MCOLN1 Mucolipin-1 in Homo sapiens

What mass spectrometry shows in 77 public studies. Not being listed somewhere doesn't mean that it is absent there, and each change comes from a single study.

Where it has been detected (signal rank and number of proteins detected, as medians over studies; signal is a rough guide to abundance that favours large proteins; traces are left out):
hepatic stellate cells — no. 1500 of 6400 (1 study)
TT cells — no. 3300 of 8100 (1 study)
glioblastoma primary cells — no. 2200 of 3200 (1 study)
granulosa cells — no. 2700 of 4600 (1 study)
monocyte-derived macrophages — no. 3100 of 5700 (3 studies, 2000 to 3400)
microglia — no. 3500 of 7200 (1 study)
OV231 cells — no. 3500 of 7200 (1 study)
organotypic epidermis — no. 3500 of 6700 (1 study)
pelvis — no. 3300 of 5400 (1 study)
melanoma cells — no. 4000 of 7400 (1 study)
liver sinusoidal endothelial cells — no. 3800 of 6800 (1 study)
cultured adipocytes — no. 3800 of 6000 (1 study)
THP-1 macrophages — no. 3700 of 5500 (1 study)
dermal fibroblasts — no. 4400 of 7500 (2 studies, 3400 to 5300)
valve interstitial cells — no. 4500 of 7600 (1 study)
D283 Med cells — no. 5100 of 9600 (1 study)
NB1 cells — no. 4800 of 8300 (2 studies, 3300 to 6300)
blood outgrowth endothelial cells — no. 4800 of 8300 (1 study)
iPSC-derived neurons — no. 4600 of 7400 (2 studies, 3700 to 5600)
lymphoma cell lines — no. 5200 of 9100 (1 study)
pancreatic islets — no. 4500 of 6900 (1 study)
SK-MEL-28 cells — no. 5800 of 11000 (1 study)
cardiac endothelial cells — no. 5100 of 8400 (1 study)
PC-3 cells — no. 5200 of 8300 (2 studies, 4700 to 5600)
kidney endothelial cells — no. 5300 of 8500 (1 study)
HEK293 cells — no. 5200 of 7600 (4 studies, 4300 to 5900)
endothelial colony forming cells — no. 5400 of 8300 (1 study)
MD55A3 cells — no. 5200 of 7700 (1 study)
iPSC-derived macrophages — no. 5800 of 9100 (1 study)
lentoid bodies — no. 5700 of 8700 (1 study)
HT-1080 cells — no. 5800 of 8900 (1 study)
lung endothelial cells — no. 5600 of 8500 (1 study)
aortic endothelial cells — no. 5800 of 8600 (1 study)
liver endothelial cells — no. 5800 of 8400 (1 study)
brain endothelial cells — no. 5800 of 8500 (1 study)
Huh7 cells — no. 6500 of 10000 (2 studies, 6000 to 6900)
COR-L24 cells — no. 5900 of 8500 (1 study)
NCI-H660 cells — no. 6200 of 9500 (1 study)
kidney tubular epithelial cells — no. 6200 of 9200 (1 study)
iPSC-derived cardiomyocytes — no. 6900 of 11000 (1 study)
1321N1 cells — no. 7500 of 11000 (1 study)

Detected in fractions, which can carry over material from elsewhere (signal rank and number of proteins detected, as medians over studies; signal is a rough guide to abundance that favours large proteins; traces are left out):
MRC-5 cells, membranes — no. 730 of 2800 (1 study)
neuroblastoma xenograft, plasma membrane — no. 980 of 4400 (1 study)
NBL-S cells, plasma membrane — no. 1000 of 4800 (1 study)
A549 cells, late endosomes (Homo sapiens with Influenza A virus) — no. 1400 of 7200 (1 study)
rhabdomyosarcoma cells, membranes — no. 1100 of 4500 (1 study)
SK-N-AS cells, plasma membrane — no. 1200 of 4400 (1 study)
SH-SY5Y cells, plasma membrane — no. 1300 of 4600 (1 study)
SK-N-BE(2)-C cells, plasma membrane — no. 1300 of 4900 (1 study)

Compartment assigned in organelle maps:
Golgi apparatus, including endosome and lysosome — HCC827 cells, NCI-H322 cells, U251 cells
lysosome — HEK293 cells, iNeurons

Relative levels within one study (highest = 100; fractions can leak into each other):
BT-549 cells 100, HCC1187 cells 68, HCC1937 cells 53, SK-BR-3 cells 44, down to MCF7 cells 30
HCC1419 cells 100, MDA-MB-157 cells 94, SUM149PT cells 65, HCC1143 cells 59, down to HCC38 cells 42
BT-549 cells 100, HCC2157 cells 86, MDA-MB-453 cells 75, HCC1599 cells 72, down to MDA-MB-468 cells 48
Kupffer cells 100, hepatic stellate cells 56, liver sinusoidal endothelial cells 15, hepatocytes 2
SK-MEL-3 cells 100, SK-MEL-1 cells 44, SH-4 cells 27, G-361 cells 21, down to RPMI-7951 cells 10
TALL-104 cells 100, NALM-6 cells 93, COG-LL-402h cells 88, COG-LL-332h cells 73, down to COG-LL-356h cells 22
TT cells 100, COR-L24 cells 24, SU.86.86 cells 9
fractions of MDA-MB-231 cells: small extracellular vesicles 100, blebbisomes 58, motile vesicles 47, large extracellular vesicles 24

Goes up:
human ASC/TERT1 adipose-derived mesenchymal stem cells carrying an empty vector | osteogenic induction for 14 days vs growth medium (day 0), mock control cells | 1.9-fold (n=3)
primary human coronary artery endothelial cells cultured for 7 days | 1% O2 vs 20% O2 for 7 days | 3.5-fold (n=5)
cultured human cells (FamB set) | Torin plus ATR inhibitor vs Torin alone | 1.9-fold (n=4)
human neural stem cells differentiated in culture for 14 days vs human neural stem cells in culture | 14 days of differentiation (PBS) vs undifferentiated | 3.7-fold (n=3)
embryoid bodies differentiated from human HS980 embryonic stem cells vs human HS980 embryonic stem cells | embryoid body differentiation vs undifferentiated stem cells | 1.6-fold (n=3)
patient-derived GNS166 glioma stem cells cultured as adherent neural stem cell cultures | 5 µM FRB56 vs untreated | 1.5-fold (n=4)
human hiPSC-derived Ngn2-induced neurons vs human hiPSCs | Ngn2-induced neurons (18 days) vs hiPSCs | 4.1-fold (n=2)
H9 human embryonic stem cells differentiating into induced neurons by NGN2 induction | day 1 vs day 0 of neuronal differentiation | 1.4-fold (n=2)
H9 human embryonic stem cells differentiating into induced neurons by NGN2 induction | day 10 vs day 0 of neuronal differentiation | 1.8-fold (n=2)
H9 human embryonic stem cells differentiating into induced neurons by NGN2 induction | day 12 vs day 0 of neuronal differentiation | 1.9-fold (n=2)
human iPSC-derived cells carrying doxycycline-inducible NGN2, cultured feeder-free | day 7 of neuronal induction vs undifferentiated iPSCs | 2.4-fold (n=3)
human iPSC-derived cells carrying doxycycline-inducible NGN2, cultured feeder-free | day 14 of neuronal induction vs undifferentiated iPSCs | 3.8-fold (n=3)
lysosomes isolated by Lyso-IP from human K562 CRISPRi cells (total lysosomal extract) | MYLIP knockdown vs non-targeting control | 1.4-fold (n=3)
human LNCaP cells | compound T (48 h) vs DMSO | 1.6-fold (n=3)
human LUHMES cells differentiated towards neurons in culture | day 15 of differentiation vs day 0, wild type | 4.5-fold (n=3)
human PaTu-8902 pancreatic cancer cells | 5 uM brequinar (7 days) vs DMSO | 1.5-fold (n=3)
human PC3 prostate cancer cells vs human RWPE-1 benign prostate epithelial cells | PC3 prostate cancer cells vs benign RWPE-1 cells, both in MEM | 2-fold (n=3)
human SH-SY5Y neuroblastoma cells | differentiated vs undifferentiated, wild type | quantified only in Diff WT (n=3)
human SH-SY5Y neuroblastoma cells | differentiation for 10 days vs undifferentiated, wild type | 2.1-fold (n=3)
human SUM159 breast cancer cells | MZ1-resistant vs parental | quantified only in MZ1-resistant (n=4)
human WaGa Merkel cell carcinoma cells | TA shRNA knockdown vs no knockdown, both with doxycycline for 9 days | quantified only in TA knockdown (n=3)
human WI-38 fibroblast cells | aging vs control | 2-fold

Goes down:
primary normal human bronchial epithelial cells (NHBE) grown in culture | DZNep vs vehicle, mock-infected | quantified only in mock vehicle (n=6)
human induced pluripotent stem cells 201B7 vs human dermal fibroblasts HDF1388 in culture | iPSC 201B7 vs parental dermal fibroblasts | 7.5-fold (n=3)
human K029A melanoma cells | chronic BRAF-inhibitor resistant vs parental, both DMSO-treated | 2.1-fold (n=3)
lysosomes isolated by Lyso-IP from human K562 CRISPRi cells (total lysosomal extract) | ATP6V1E1 knockdown vs non-targeting control | 1.4-fold (n=3)
human LNCaP prostate cancer cells vs human RWPE-1 benign prostate epithelial cells | LNCaP prostate cancer cells vs benign RWPE-1 cells, both in MEM | quantified only in RWPE-1 MEM (n=3)
human NCI-H1944 lung adenocarcinoma cells | IFN-γ (24 h) vs no IFN-γ, both with negative control siRNA | 1.5-fold (n=3)
human NCI-H1944 lung adenocarcinoma cells | IFN-γ (48 h) vs no IFN-γ, both with negative control siRNA | 1.3-fold (n=3)
human NCI-H1944 lung adenocarcinoma cells | IFN-γ (24 h) vs no IFN-γ, both with PTP4A1 siRNA | 1.4-fold (n=3)
human U251 glioblastoma cells under continuous temozolomide treatment | temozolomide for 6 days vs untreated | 1.6-fold (n=5)

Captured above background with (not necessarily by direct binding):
anti-galectin-9 immunoprecipitates from human monocyte-derived dendritic cells vs anti-IgG isotype control immunoprecipitates from human monocyte-derived dendritic cells | galectin-9 IP vs isotype IgG IP | quantified only in Gal9 IP (n=3)
immunoprecipitates from human MV4-11 acute myeloid leukemia cells | anti-USP15 IP vs IgG IP, both after mitomycin C | quantified only in USP15 IP, MMC (n=3)
anti-Cav-1 pull-downs from human XG-21 myeloma cells vs anti-IgG isotype control pull-downs from human XG-21 myeloma cells | Cav-1 pull-down vs IgG isotype control pull-down | quantified only in Cav-1 IP (n=5)

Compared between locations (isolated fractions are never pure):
Homo sapiens A549 cells | late vs early endosomes, infected without amphotericin B | 4-fold higher (n=3)
Homo sapiens | hepatic stellate cells vs hepatocytes | 24-fold higher (n=3)
extracellular vesicles from human MDA-MB-231 breast cancer cells | MoVes vs small EVs | 2-fold lower (n=3)

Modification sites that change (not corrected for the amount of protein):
S10 phosphorylation (Q9GZU1): human BL-2 Burkitt lymphoma cells | 30 min anti-IgM stimulation vs unstimulated, both with DMSO solvent | 1.7-fold higher (n=2)
S557 phosphorylation (Q9GZU1): human ML-1 cells | 10% serum (10 min) vs untreated | 2.8-fold lower (n=4)